Lipids of extracellular vesicles from human SK-Mel-28 melanoma cells, negative-ion LC-MS

SK-Mel-28 is a human melanoma cell line. Extracellular vesicles were collected from medium conditioned for 48 hours in the presence of vesicle-depleted fetal bovine serum. They were purified by ultrafiltration and size-exclusion chromatography, pelleted by ultracentrifugation and extracted with isopropanol/methanol. The extracts were analysed by reversed-phase liquid chromatography–mass spectrometry in negative-ion mode, which favours phosphatidylethanolamines, acidic phospholipids and ceramide adducts over phosphatidylcholines.

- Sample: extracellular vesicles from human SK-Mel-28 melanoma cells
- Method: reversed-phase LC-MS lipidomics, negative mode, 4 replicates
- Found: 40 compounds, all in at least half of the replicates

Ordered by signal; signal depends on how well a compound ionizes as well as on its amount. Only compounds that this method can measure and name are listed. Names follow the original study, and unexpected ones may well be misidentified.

PE 18:1_18:1; PE O-16:1_16:1; HexCer 18:1;O2/24:1; PE 16:1_18:1; PE O-18:2_16:1; PI 18:0_18:1; PS 18:1_20:1; PG 18:1_18:1; PE 18:1_18:2; PC 15:0_16:0; PE 18:1_20:1; PI 16:1_18:1; PE O-16:1_17:1; HexCer 18:1;O2/18:0; PE O-16:1_24:5; PC 16:0_17:0; PE O-17:1_18:1; PE 17:1_18:1; HexCer 18:1;O2/22:1; HexCer 18:0;O2/24:1; PE O-18:2_17:1; LPE 16:1; PC 17:0_18:1; PC 15:0_16:1; PE 18:1_19:1; HexCer 18:1;O2/23:1; PC 14:0_15:0.
PE 16:1_16:1; Cer 18:1;O2/22:1; PE O-16:1_16:0; PE 17:0_18:1; Hex2Cer 42:2;O2; PE 15:0_18:1; PE O-18:2_24:5; PG 18:1_22:6; Cer 18:1;O2/23:1; PI 18:0_22:6; HexCer 18:0;O2/22:1; HexCer 18:0;O2/18:0; PI 16:0_18:0.

Phosphatidylethanolamines carrying oleoyl (18:1) chains lead the list, joined by several ether-linked PE species typical of plasmalogen-rich membranes. Very-long-chain hexosylceramides such as HexCer 18:1;O2/24:1 also rank highly. Signal intensity differs between lipid classes in negative mode, so ranks across classes are not relative amounts, and some material may come from the bovine serum in the medium.